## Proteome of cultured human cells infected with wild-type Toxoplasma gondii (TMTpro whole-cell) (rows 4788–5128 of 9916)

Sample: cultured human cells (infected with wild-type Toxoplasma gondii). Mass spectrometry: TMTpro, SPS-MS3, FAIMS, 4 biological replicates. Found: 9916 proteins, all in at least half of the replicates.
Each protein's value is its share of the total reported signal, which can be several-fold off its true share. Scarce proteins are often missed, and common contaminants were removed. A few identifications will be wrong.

TGGT1_310780, Dense granule protein GRA4 from Toxoplasma gondii [24 ppm]
PYCR3, Pyrroline-5-carboxylate reductase 3 from Homo sapiens [24 ppm]
HOOK3, Protein Hook homolog 3 from Homo sapiens [24 ppm]
TGGT1_247600, Dynein light intermediate chain from Toxoplasma gondii [24 ppm]
GNA11/GNA14, Guanine nucleotide-binding protein subunit alpha-11 from Homo sapiens [24 ppm]
RELA, Transcription factor p65 from Homo sapiens [24 ppm]
TMEM126B, Complex I assembly factor TMEM126B, mitochondrial from Homo sapiens [24 ppm]
USP19, Ubiquitin carboxyl-terminal hydrolase 19 from Homo sapiens [24 ppm]
WDR82, WD repeat-containing protein 82 from Homo sapiens [24 ppm]
LSM8, U6 snRNA-associated Sm-like protein LSm8 from Toxoplasma gondii [24 ppm]
TGGT1_227420, 4-hydroxy-3-methylbut-2-enyl diphosphate reductase from Toxoplasma gondii [24 ppm]
VAMP7, Vesicle-associated membrane protein 7 from Homo sapiens [24 ppm]
PHF20, PHD finger protein 20 from Homo sapiens [24 ppm]
CMC1, COX assembly mitochondrial protein homolog from Homo sapiens [24 ppm]
PLAUR, Urokinase plasminogen activator surface receptor from Homo sapiens [24 ppm]
TGGT1_209500, Uncharacterized protein from Toxoplasma gondii [24 ppm]
TGGT1_209690, Small nuclear ribonucleoprotein from Toxoplasma gondii [24 ppm]
TGGT1_262460, PX domain-containing protein from Toxoplasma gondii [24 ppm]
TGGT1_246080, NAD dependent epimerase/dehydratase family protein from Toxoplasma gondii [24 ppm]
BROX, BRO1 domain-containing protein BROX from Homo sapiens [24 ppm]
TNFRSF10B, Tumor necrosis factor receptor superfamily member 10B from Homo sapiens [24 ppm]
PIK3C2A, Phosphatidylinositol 4-phosphate 3-kinase C2 domain-containing subunit alpha from Homo sapiens [24 ppm]
TGGT1_312380, Tetratricopeptide repeat-containing protein from Toxoplasma gondii [24 ppm]
COQ9, Ubiquinone biosynthesis protein COQ9, mitochondrial from Homo sapiens [24 ppm]
TM9SF2, Transmembrane 9 superfamily member 2 from Homo sapiens [24 ppm]
TGGT1_269800, NAD(+) synthase (glutamine-hydrolyzing) from Toxoplasma gondii [24 ppm]
ALDOC, Fructose-bisphosphate aldolase C from Homo sapiens [24 ppm]
TGGT1_215700, Phosphatidylinositol 3-and 4-kinase from Toxoplasma gondii [24 ppm]
DUSP12, Dual specificity protein phosphatase 12 from Homo sapiens [24 ppm]
HNRNPLL, Heterogeneous nuclear ribonucleoprotein L-like from Homo sapiens [24 ppm]
SNAP29, Synaptosomal-associated protein 29 from Homo sapiens [24 ppm]
ATPAF1, ATP synthase mitochondrial F1 complex assembly factor 1 from Homo sapiens [24 ppm]
HECTD1, E3 ubiquitin-protein ligase HECTD1 from Homo sapiens [24 ppm]
TGGT1_281950, Putative membrane protein from Toxoplasma gondii [24 ppm]
ICAM1, Intercellular adhesion molecule 1 from Homo sapiens [24 ppm]
SLC12A7, Solute carrier family 12 member 7 from Homo sapiens [24 ppm]
MTIF2, Translation initiation factor IF-2, mitochondrial from Homo sapiens [24 ppm]
ARL2, ADP-ribosylation factor-like protein 2 from Homo sapiens [24 ppm]
SDR39U1, Epimerase family protein SDR39U1 from Homo sapiens [24 ppm]
TGGT1_315580, Alpha/beta hydrolase family protein from Toxoplasma gondii [24 ppm]
TGGT1_311160, PWI domain-containing protein from Toxoplasma gondii [24 ppm]
STAT5B, Signal transducer and activator of transcription 5B from Homo sapiens [24 ppm]
TGGT1_278090, Toxoplasma gondii family A protein from Toxoplasma gondii [24 ppm]
TGGT1_272695, Transmembrane protein from Toxoplasma gondii [24 ppm]
TGGT1_264000, Aldehyde dehydrogenase from Toxoplasma gondii [24 ppm]
PPIL3, Peptidyl-prolyl cis-trans isomerase-like 3 from Homo sapiens [24 ppm]
TGGT1_234440, Putative aminotransferase from Toxoplasma gondii [24 ppm]
LAMTOR3, Ragulator complex protein LAMTOR3 from Homo sapiens [24 ppm]
TGGT1_271600, Uncharacterized protein from Toxoplasma gondii [24 ppm]
TGGT1_201170, Uncharacterized protein from Toxoplasma gondii [24 ppm]
TGGT1_285220, CAP-Gly domain-containing protein from Toxoplasma gondii [24 ppm]
TGGT1_221570, Putative pre-rRNA-processing protein from Toxoplasma gondii [24 ppm]
SETX, Probable helicase senataxin from Homo sapiens [24 ppm]
BAIAP2L1, BAR/IMD domain-containing adapter protein 2-like 1 from Homo sapiens [24 ppm]
S100A13, Protein S100-A13 from Homo sapiens [24 ppm]
NSUN4, 5-cytosine rRNA methyltransferase NSUN4 from Homo sapiens [24 ppm]
TGGT1_227840, Memo family protein from Toxoplasma gondii [23 ppm]
TRMT112, Multifunctional methyltransferase subunit TRM112-like protein from Homo sapiens [23 ppm]
TGGT1_251550, Acyl-coa-binding protein from Toxoplasma gondii [23 ppm]
GINS2, DNA replication complex GINS protein PSF2 from Homo sapiens [23 ppm]
ZNF622, Cytoplasmic 60S subunit biogenesis factor ZNF622 from Homo sapiens [23 ppm]
TGGT1_218580, RNA methyltransferase, TrmH family protein from Toxoplasma gondii [23 ppm]
ZNF598, E3 ubiquitin-protein ligase ZNF598 from Homo sapiens [23 ppm]
HACD2, Very-long-chain (3R)-3-hydroxyacyl-CoA dehydratase 2 from Homo sapiens [23 ppm]
NOC4L, Nucleolar complex protein 4 homolog from Homo sapiens [23 ppm]
TGGT1_203790, Transmembrane protein from Toxoplasma gondii [23 ppm]
TGGT1_203170, OB-fold nucleic acid binding domain-containing protein from Toxoplasma gondii [23 ppm]
ABCB10, ATP-binding cassette sub-family B member 10, mitochondrial from Homo sapiens [23 ppm]
SH3GLB1, Endophilin-B1 from Homo sapiens [23 ppm]
TGGT1_226068, DnaJ domain-containing protein from Toxoplasma gondii [23 ppm]
RPS26/RPS26P11, Small ribosomal subunit protein eS26 from Homo sapiens [23 ppm]
NCK1, SH2/SH3 adapter protein NCK1 from Homo sapiens [23 ppm]
EIF6, Eukaryotic translation initiation factor 6 from Homo sapiens [23 ppm]
ASH2L, Set1/Ash2 histone methyltransferase complex subunit ASH2 from Homo sapiens [23 ppm]
PHF23, PHD finger protein 23 from Homo sapiens [23 ppm]
CUL4B, Cullin-4B from Homo sapiens [23 ppm]
TGGT1_273885, RAP domain-containing protein from Toxoplasma gondii [23 ppm]
TGGT1_269980, Putative preprotein translocase Sec61 from Toxoplasma gondii [23 ppm]
TGGT1_287980, FHA domain-containing protein from Toxoplasma gondii [23 ppm]
TGGT1_258930, Peptidyl-prolyl cis-trans isomerase from Toxoplasma gondii [23 ppm]
NCBP2, Nuclear cap-binding protein subunit 2 from Homo sapiens [23 ppm]
TGGT1_225020, Uncharacterized protein from Toxoplasma gondii [23 ppm]
TGGT1_212725, Uncharacterized protein from Toxoplasma gondii [23 ppm]
TGGT1_298630, Vacuolar transporter chaperone VTC2 from Toxoplasma gondii [23 ppm]
CASP8AP2, CASP8-associated protein 2 from Homo sapiens [23 ppm]
TGGT1_250870, Palmitoyltransferase from Toxoplasma gondii [23 ppm]
TGGT1_268260, Uncharacterized protein from Toxoplasma gondii [23 ppm]
TGGT1_232680, Uncharacterized protein from Toxoplasma gondii [23 ppm]
UBE2T, Ubiquitin-conjugating enzyme E2 T from Homo sapiens [23 ppm]
TGGT1_210430, DnaJ domain-containing protein from Toxoplasma gondii [23 ppm]
ORC1, Origin recognition complex subunit 1 from Homo sapiens [23 ppm]
TGGT1_310300, Uncharacterized protein from Toxoplasma gondii [23 ppm]
CLPTM1L, Lipid scramblase CLPTM1L from Homo sapiens [23 ppm]
TGGT1_314530, RPAP1 family protein from Toxoplasma gondii [23 ppm]
AURKAIP1, Small ribosomal subunit protein mS38 from Homo sapiens [23 ppm]
CSRP1, Cysteine and glycine-rich protein 1 from Homo sapiens [23 ppm]
TGGT1_312490, Uncharacterized protein from Toxoplasma gondii [23 ppm]
TGGT1_305480, tRNA carboxymethyluridine synthase from Toxoplasma gondii [23 ppm]
TMEM87A, Transmembrane protein 87A from Homo sapiens [23 ppm]
GGCT, Gamma-glutamylcyclotransferase from Homo sapiens [23 ppm]
CDK5RAP2, CDK5 regulatory subunit-associated protein 2 from Homo sapiens [23 ppm]
PAPOLG, Poly(A) polymerase gamma from Homo sapiens [23 ppm]
ANXA7, Annexin A7 from Homo sapiens [23 ppm]
TDRD3, Tudor domain-containing protein 3 from Homo sapiens [23 ppm]
ABHD16A, Phosphatidylserine lipase ABHD16A from Homo sapiens [23 ppm]
RBM4B, RNA-binding protein 4B from Homo sapiens [23 ppm]
RAB20, Ras-related protein Rab-20 from Homo sapiens [23 ppm]
TGGT1_205500, Utp14 from Toxoplasma gondii [23 ppm]
MIF, Macrophage migration inhibitory factor from Homo sapiens [23 ppm]
TGGT1_312250, DNA-directed RNA polymerase subunit from Toxoplasma gondii [23 ppm]
BNIP1, Vesicle transport protein SEC20 from Homo sapiens [23 ppm]
REEP4, Receptor expression-enhancing protein 4 from Homo sapiens [23 ppm]
IRF2BPL, Probable E3 ubiquitin-protein ligase IRF2BPL from Homo sapiens [23 ppm]
HMOX1, Heme oxygenase 1 from Homo sapiens [23 ppm]
TGGT1_315280, Uncharacterized protein from Toxoplasma gondii [23 ppm]
YJU2, Splicing factor YJU2 from Homo sapiens [23 ppm]
TGGT1_312990, ATP-dependent RNA helicase from Toxoplasma gondii [23 ppm]
TGGT1_226240, Putative bud site selection protein from Toxoplasma gondii [23 ppm]
PDCD4, Programmed cell death protein 4 from Homo sapiens [23 ppm]
TGGT1_293810, Carboxyvinyl-carboxyphosphonate phosphorylmutase from Toxoplasma gondii [23 ppm]
ATP5F1E/ATP5F1EP2, ATP synthase F(1) complex subunit epsilon, mitochondrial from Homo sapiens [23 ppm]
ECI1, Enoyl-CoA delta isomerase 1, mitochondrial from Homo sapiens [23 ppm]
SCRN1, Secernin-1 from Homo sapiens [23 ppm]
CREB1, Cyclic AMP-responsive element-binding protein 1 from Homo sapiens [23 ppm]
TGGT1_231940, Ubiquitin-like modifier-activating enzyme 5 from Toxoplasma gondii [23 ppm]
ZNF740, Zinc finger protein 740 from Homo sapiens [23 ppm]
TGGT1_215400, RNA recognition motif-containing protein from Toxoplasma gondii [23 ppm]
TGGT1_255240, Condensin complex subunit 1 C-terminal domain-containing protein from Toxoplasma gondii [23 ppm]
RETSAT, All-trans-retinol 13,14-reductase from Homo sapiens [23 ppm]
TOR1B, Torsin-1B from Homo sapiens [23 ppm]
TGGT1_226000, Putative ATP synthase from Toxoplasma gondii [23 ppm]
TGGT1_203300, Transmembrane protein from Toxoplasma gondii [23 ppm]
EIF4E, Eukaryotic translation initiation factor 4E from Homo sapiens [23 ppm]
MGME1, Mitochondrial genome maintenance exonuclease 1 from Homo sapiens [23 ppm]
POLR3C, DNA-directed RNA polymerase III subunit RPC3 from Homo sapiens [23 ppm]
TGGT1_218840, MutS domain protein from Toxoplasma gondii [23 ppm]
TGGT1_299080, VTC domain-containing protein from Toxoplasma gondii [23 ppm]
TERF2IP, Telomeric repeat-binding factor 2-interacting protein 1 from Homo sapiens [23 ppm]
NUP43, Nucleoporin Nup43 from Homo sapiens [23 ppm]
CWC22, Pre-mRNA-splicing factor CWC22 homolog from Homo sapiens [23 ppm]
MLLT1, Protein ENL from Homo sapiens [23 ppm]
TAF12, Transcription initiation factor TFIID subunit 12 from Homo sapiens [23 ppm]
TGGT1_315080, Phosphatidylinositol-specific phospholipase C X domain-containing protein from Toxoplasma gondii [23 ppm]
TGGT1_314540, Uncharacterized protein from Toxoplasma gondii [23 ppm]
TGGT1_321690, Transmembrane protein from Toxoplasma gondii [23 ppm]
C19orf25, UPF0449 protein C19orf25 from Homo sapiens [22 ppm]
EIF4H, Eukaryotic translation initiation factor 4H from Homo sapiens [22 ppm]
NCSTN, Nicastrin from Homo sapiens [22 ppm]
MCM10, Protein MCM10 homolog from Homo sapiens [22 ppm]
BCS1L, Mitochondrial chaperone BCS1 from Homo sapiens [22 ppm]
TIMM29, Mitochondrial import inner membrane translocase subunit Tim29 from Homo sapiens [22 ppm]
TGGT1_309040, Histone RNA hairpin-binding protein RNA-binding domain-containing protein from Toxoplasma gondii [22 ppm]
PRKAA1, 5'-AMP-activated protein kinase catalytic subunit alpha-1 from Homo sapiens [22 ppm]
HGH1, Protein HGH1 homolog from Homo sapiens [22 ppm]
SGF29, SAGA-associated factor 29 from Homo sapiens [22 ppm]
SHTN1, Shootin-1 from Homo sapiens [22 ppm]
GNL1, Guanine nucleotide-binding protein-like 1 from Homo sapiens [22 ppm]
TGGT1_247410, Transmembrane protein from Toxoplasma gondii [22 ppm]
TGGT1_217020, ATPase, AFG1 family protein from Toxoplasma gondii [22 ppm]
BCAT2, Branched-chain-amino-acid aminotransferase, mitochondrial from Homo sapiens [22 ppm]
ICE1, Little elongation complex subunit 1 from Homo sapiens [22 ppm]
TGGT1_269200, Putative crooked neck family 1 protein isoform 2 from Toxoplasma gondii [22 ppm]
WDR75, WD repeat-containing protein 75 from Homo sapiens [22 ppm]
GTF3C3, General transcription factor 3C polypeptide 3 from Homo sapiens [22 ppm]
ACP2, Lysosomal acid phosphatase from Homo sapiens [22 ppm]
ZNF646, Zinc finger protein 646 from Homo sapiens [22 ppm]
PPFIBP1, Liprin-beta-1 from Homo sapiens [22 ppm]
PLCG1, 1-phosphatidylinositol 4,5-bisphosphate phosphodiesterase gamma-1 from Homo sapiens [22 ppm]
PAFAH1B3, Platelet-activating factor acetylhydrolase IB subunit alpha1 from Homo sapiens [22 ppm]
TFPI2, Tissue factor pathway inhibitor 2 from Homo sapiens [22 ppm]
PLAA, Phospholipase A-2-activating protein from Homo sapiens [22 ppm]
CEP41, Centrosomal protein of 41 kDa from Homo sapiens [22 ppm]
HMGN2, Non-histone chromosomal protein HMG-17 from Homo sapiens [22 ppm]
TGGT1_216020, Peptidase family c78 protein from Toxoplasma gondii [22 ppm]
TGGT1_290850, WD40 repeat-containing protein SMU1 from Toxoplasma gondii [22 ppm]
NUDCD2, NudC domain-containing protein 2 from Homo sapiens [22 ppm]
TRMT1, tRNA (guanine(26)-N(2))-dimethyltransferase from Homo sapiens [22 ppm]
HMGN1, Non-histone chromosomal protein HMG-14 from Homo sapiens [22 ppm]
TGGT1_224150, Conserved oligomeric Golgi complex subunit 6 from Toxoplasma gondii [22 ppm]
TGGT1_305040, HEAT repeat-containing protein from Toxoplasma gondii [22 ppm]
ALPI, Intestinal-type alkaline phosphatase from Homo sapiens [22 ppm]
ACO1, Cytoplasmic aconitate hydratase from Homo sapiens [22 ppm]
TGGT1_216180, Transmembrane protein from Toxoplasma gondii [22 ppm]
TGGT1_214820, G-patch domain-containing protein from Toxoplasma gondii [22 ppm]
TGGT1_257560, WD domain, G-beta repeat-containing protein from Toxoplasma gondii [22 ppm]
HSPE1-MOB4, 10 kDa heat shock protein, mitochondrial from Homo sapiens [22 ppm]
MIB1, E3 ubiquitin-protein ligase MIB1 from Homo sapiens [22 ppm]
ATL2, Atlastin-2 from Homo sapiens [22 ppm]
SNRNP27, U4/U6.U5 small nuclear ribonucleoprotein 27 kDa protein from Homo sapiens [22 ppm]
TGGT1_225480, Uncharacterized protein from Toxoplasma gondii [22 ppm]
TGGT1_256820, Zinc finger (CCCH type) motif-containing protein from Toxoplasma gondii [22 ppm]
MYO18A, Unconventional myosin-XVIIIa from Homo sapiens [22 ppm]
TGGT1_248890, Actin-like protein ALP3b from Toxoplasma gondii [22 ppm]
TGGT1_222970, Inositol-1-monophosphatase from Toxoplasma gondii [22 ppm]
BPNT1, 3'(2'),5'-bisphosphate nucleotidase 1 from Homo sapiens [22 ppm]
TGGT1_253490, Phosphoglycerate mutase family protein from Toxoplasma gondii [22 ppm]
TGGT1_231750, Macro domain-containing protein from Toxoplasma gondii [22 ppm]
TGGT1_208850, SAG-related sequence SRS11 from Toxoplasma gondii [22 ppm]
PTPN2, Tyrosine-protein phosphatase non-receptor type 2 from Homo sapiens [22 ppm]
TGGT1_257430, Uncharacterized protein from Toxoplasma gondii [22 ppm]
TRIP6, Thyroid receptor-interacting protein 6 from Homo sapiens [22 ppm]
TGGT1_280590, Uncharacterized protein from Toxoplasma gondii [22 ppm]
RHOB, Rho-related GTP-binding protein RhoB from Homo sapiens [22 ppm]
DERA, Deoxyribose-phosphate aldolase from Homo sapiens [22 ppm]
GRIPAP1, GRIP1-associated protein 1 from Homo sapiens [22 ppm]
UBE2D3/UBE2D2, Ubiquitin-conjugating enzyme E2 D3 from Homo sapiens [22 ppm]
TGGT1_203690, AP2 domain transcription factor AP2VIIa-5 from Toxoplasma gondii [22 ppm]
NT5C3A, Cytosolic 5'-nucleotidase 3A from Homo sapiens [22 ppm]
DPP7, Dipeptidyl peptidase 2 from Homo sapiens [22 ppm]
UBQLN4, Ubiquilin-4 from Homo sapiens [22 ppm]
TGGT1_310280, ethanolamine-phosphate cytidylyltransferase from Toxoplasma gondii [22 ppm]
TGGT1_272350, mRNA export protein from Toxoplasma gondii [22 ppm]
MRPS21, Small ribosomal subunit protein bS21m from Homo sapiens [22 ppm]
SDHAF2, Succinate dehydrogenase assembly factor 2, mitochondrial from Homo sapiens [22 ppm]
TGGT1_287160, Internal kinesin motor domain protein from Toxoplasma gondii [22 ppm]
TGGT1_203480, Central domain galactose oxidase from Toxoplasma gondii [22 ppm]
PPP4R3A/PPP4R3B, Serine/threonine-protein phosphatase 4 regulatory subunit 3A from Homo sapiens [22 ppm]
TGGT1_252510, Vacuolar import/degradation Vid27 C-terminal domain-containing protein from Toxoplasma gondii [22 ppm]
MOV10, Helicase MOV-10 from Homo sapiens [22 ppm]
LNPEP, Leucyl-cystinyl aminopeptidase from Homo sapiens [22 ppm]
TGGT1_242750, Uncharacterized protein from Toxoplasma gondii [22 ppm]
TGGT1_212250, XPG N-terminal domain-containing protein from Toxoplasma gondii [22 ppm]
MFAP3, Microfibril-associated glycoprotein 3 from Homo sapiens [22 ppm]
ARL6IP4, ADP-ribosylation factor-like protein 6-interacting protein 4 from Homo sapiens [22 ppm]
TEAD1, Transcriptional enhancer factor TEF-1 from Homo sapiens [22 ppm]
TGGT1_305510, Uncharacterized protein from Toxoplasma gondii [22 ppm]
TGGT1_203290, Uncharacterized protein from Toxoplasma gondii [22 ppm]
GCC1, GRIP and coiled-coil domain-containing protein 1 from Homo sapiens [22 ppm]
SHCBP1, SHC SH2 domain-binding protein 1 from Homo sapiens [22 ppm]
DAP3, Small ribosomal subunit protein mS29 from Homo sapiens [22 ppm]
NCAPH2, Condensin-2 complex subunit H2 from Homo sapiens [22 ppm]
UBL5, Ubiquitin-like protein 5 from Homo sapiens [22 ppm]
BUB1, Mitotic checkpoint serine/threonine-protein kinase BUB1 from Homo sapiens [22 ppm]
RBIS, Ribosomal biogenesis factor from Homo sapiens [22 ppm]
FYN, Tyrosine-protein kinase Fyn from Homo sapiens [22 ppm]
TGGT1_289360, Transmembrane protein from Toxoplasma gondii [22 ppm]
TGGT1_306000, AP2 domain transcription factor AP2IX-8 from Toxoplasma gondii [22 ppm]
TGGT1_262760, poly(ADP-ribose) glycohydrolase from Toxoplasma gondii [22 ppm]
UTP6, U3 small nucleolar RNA-associated protein 6 homolog from Homo sapiens [22 ppm]
HMGN4, High mobility group nucleosome-binding domain-containing protein 4 from Homo sapiens [22 ppm]
PPT1, Palmitoyl-protein thioesterase 1 from Homo sapiens [22 ppm]
MIER1, Mesoderm induction early response protein 1 from Homo sapiens [22 ppm]
TGGT1_290030, Transmembrane protein from Toxoplasma gondii [21 ppm]
TGGT1_215490, Transporter, major facilitator family protein from Toxoplasma gondii [21 ppm]
NCAPG, Condensin complex subunit 3 from Homo sapiens [21 ppm]
TRMT1L, tRNA (guanine(27)-N(2))-dimethyltransferase from Homo sapiens [21 ppm]
TGGT1_252490, Vacuolar protein sorting-associated protein 29 from Toxoplasma gondii [21 ppm]
TGGT1_265510, Glutaredoxin domain-containing protein from Toxoplasma gondii [21 ppm]
CTTNBP2NL, CTTNBP2 N-terminal-like protein from Homo sapiens [21 ppm]
TGGT1_305070, Uncharacterized protein from Toxoplasma gondii [21 ppm]
EXOG, Nuclease EXOG, mitochondrial from Homo sapiens [21 ppm]
AP2S1, AP-2 complex subunit sigma from Homo sapiens [21 ppm]
ERC1, ELKS/Rab6-interacting/CAST family member 1 from Homo sapiens [21 ppm]
ARHGEF10, Rho guanine nucleotide exchange factor 10 from Homo sapiens [21 ppm]
TGGT1_240700, Ubiquitin family protein from Toxoplasma gondii [21 ppm]
LPP, Lipoma-preferred partner from Homo sapiens [21 ppm]
AP1M1, AP-1 complex subunit mu-1 from Homo sapiens [21 ppm]
TGGT1_254770, Ser/Thr phosphatase family protein from Toxoplasma gondii [21 ppm]
TGGT1_266830, Sec7 domain-containing protein from Toxoplasma gondii [21 ppm]
ILKAP, Integrin-linked kinase-associated serine/threonine phosphatase 2C from Homo sapiens [21 ppm]
SDE2, Splicing regulator SDE2 from Homo sapiens [21 ppm]
TGGT1_304630, ATG C terminal domain-containing protein from Toxoplasma gondii [21 ppm]
TGGT1_232620, Tyrosine specific protein phosphatases domain-containing protein from Toxoplasma gondii [21 ppm]
TGGT1_264890, Uncharacterized protein from Toxoplasma gondii [21 ppm]
SLU7, Pre-mRNA-splicing factor SLU7 from Homo sapiens [21 ppm]
HAGH, Hydroxyacylglutathione hydrolase, mitochondrial from Homo sapiens [21 ppm]
TGGT1_209450, Oxidation resistance protein 1 from Toxoplasma gondii [21 ppm]
POLE4, DNA polymerase epsilon subunit 4 from Homo sapiens [21 ppm]
TK1, Thymidine kinase, cytosolic from Homo sapiens [21 ppm]
TGGT1_229470, Btz domain-containing protein from Toxoplasma gondii [21 ppm]
TGGT1_221410, Actin-like protein ALP4 from Toxoplasma gondii [21 ppm]
TGGT1_247050, Uncharacterized protein from Toxoplasma gondii [21 ppm]
ANAPC1, Anaphase-promoting complex subunit 1 from Homo sapiens [21 ppm]
PPP6C, Serine/threonine-protein phosphatase 6 catalytic subunit from Homo sapiens [21 ppm]
CAPN2, Calpain-2 catalytic subunit from Homo sapiens [21 ppm]
TGGT1_205360, Transmembrane protein from Toxoplasma gondii [21 ppm]
AXL, Tyrosine-protein kinase receptor UFO from Homo sapiens [21 ppm]
NOL11, Nucleolar protein 11 from Homo sapiens [21 ppm]
TGGT1_206320, Transmembrane protein from Toxoplasma gondii [21 ppm]
TGGT1_308060, PH domain-containing protein from Toxoplasma gondii [21 ppm]
PIMREG, Protein PIMREG from Homo sapiens [21 ppm]
TGGT1_220360, FAD binding domain-containing protein from Toxoplasma gondii [21 ppm]
TGGT1_242890, Proteasome activator Blm10 mid region domain-containing protein from Toxoplasma gondii [21 ppm]
ZNF609, Zinc finger protein 609 from Homo sapiens [21 ppm]
TMEM131, Transmembrane protein 131 from Homo sapiens [21 ppm]
TGGT1_223000, Dynein light chain from Toxoplasma gondii [21 ppm]
TGGT1_315610, Uncharacterized protein from Toxoplasma gondii [21 ppm]
ZC3HC1, Zinc finger C3HC-type protein 1 from Homo sapiens [21 ppm]
GK/GK3, Glycerol kinase from Homo sapiens [21 ppm]
CELSR1, Cadherin EGF LAG seven-pass G-type receptor 1 from Homo sapiens [21 ppm]
LRRFIP1, Leucine-rich repeat flightless-interacting protein 1 from Homo sapiens [21 ppm]
PDF, Peptide deformylase, mitochondrial from Homo sapiens [21 ppm]
TGGT1_228070, C2H2-type domain-containing protein from Toxoplasma gondii [21 ppm]
TGGT1_212410, Dense granule protein GRA11 from Toxoplasma gondii [21 ppm]
PALS1, Protein PALS1 from Homo sapiens [21 ppm]
TGGT1_281980, Phosphatidate cytidylyltransferase from Toxoplasma gondii [21 ppm]
SEL1L, Protein sel-1 homolog 1 from Homo sapiens [21 ppm]
PSMB2, Proteasome subunit beta type-2 from Homo sapiens [21 ppm]
PPWD1, Peptidylprolyl isomerase domain and WD repeat-containing protein 1 from Homo sapiens [21 ppm]
NRF1, Nuclear respiratory factor 1 from Homo sapiens [21 ppm]
CNN3, Calponin-3 from Homo sapiens [21 ppm]
MCU, Calcium uniporter protein, mitochondrial from Homo sapiens [21 ppm]
RRP36, Ribosomal RNA processing protein 36 homolog from Homo sapiens [21 ppm]
TGGT1_233380, Uncharacterized protein from Toxoplasma gondii [21 ppm]
SF3B4, Splicing factor 3B subunit 4 from Homo sapiens [21 ppm]
TGGT1_211730, Histone lysine methyltransferase SET8 from Toxoplasma gondii [21 ppm]
CBX1, Chromobox protein homolog 1 from Homo sapiens [21 ppm]
TGGT1_212930, NifU family domain-containing protein from Toxoplasma gondii [21 ppm]
TGGT1_246520, BSD domain-containing protein from Toxoplasma gondii [21 ppm]
TGGT1_258130, Rab1 protein from Toxoplasma gondii [21 ppm]
USP8, Ubiquitin carboxyl-terminal hydrolase 8 from Homo sapiens [21 ppm]
PWWP3A, PWWP domain-containing DNA repair factor 3A from Homo sapiens [21 ppm]
COTL1, Coactosin-like protein from Homo sapiens [21 ppm]
FKBP15, FK506-binding protein 15 from Homo sapiens [21 ppm]
COPS5, COP9 signalosome complex subunit 5 from Homo sapiens [21 ppm]
CCZ1/CCZ1B, Vacuolar fusion protein CCZ1 homolog from Homo sapiens [21 ppm]
TGGT1_289990, Uncharacterized protein from Toxoplasma gondii [21 ppm]
ACBD3, Golgi resident protein GCP60 from Homo sapiens [21 ppm]
TGGT1_295990, Putative ubiquitin conjugating enzyme E2 from Toxoplasma gondii [21 ppm]
ABCC1, Multidrug resistance-associated protein 1 from Homo sapiens [21 ppm]
TGGT1_218610, RNA cytidine acetyltransferase from Toxoplasma gondii [21 ppm]
HGS, Hepatocyte growth factor-regulated tyrosine kinase substrate from Homo sapiens [21 ppm]
NSMCE2, E3 SUMO-protein ligase NSE2 from Homo sapiens [21 ppm]
PPP2R1B, Serine/threonine-protein phosphatase 2A 65 kDa regulatory subunit A beta isoform from Homo sapiens [21 ppm]
TGGT1_304900, Transmembrane protein from Toxoplasma gondii [21 ppm]
TGGT1_312618, Apoptosis antagonizing transcription factor from Toxoplasma gondii [21 ppm]
CHPF2, Chondroitin sulfate glucuronyltransferase from Homo sapiens [21 ppm]
PPM1A, Protein phosphatase 1A from Homo sapiens [21 ppm]
FAM162A, Protein FAM162A from Homo sapiens [21 ppm]
TGGT1_277840, Ras family protein from Toxoplasma gondii [21 ppm]
VPS4A, Vacuolar protein sorting-associated protein 4A from Homo sapiens [21 ppm]
DNPH1, 5-hydroxymethyl-dUMP N-hydrolase from Homo sapiens [21 ppm]
STK4, Serine/threonine-protein kinase 4 from Homo sapiens [21 ppm]
TGGT1_301150, SAG-related sequence SRS19B from Toxoplasma gondii [21 ppm]
TGGT1_205000, Phosphoglycerate mutase family protein from Toxoplasma gondii [21 ppm]
NGRN, Neugrin from Homo sapiens [20 ppm]
PPAT, Amidophosphoribosyltransferase from Homo sapiens [20 ppm]
PTBP3, Polypyrimidine tract-binding protein 3 from Homo sapiens [20 ppm]
MRPL32, Large ribosomal subunit protein bL32m from Homo sapiens [20 ppm]
HSCB, Iron-sulfur cluster co-chaperone protein HscB from Homo sapiens [20 ppm]
TGGT1_251770, Transmembrane protein from Toxoplasma gondii [20 ppm]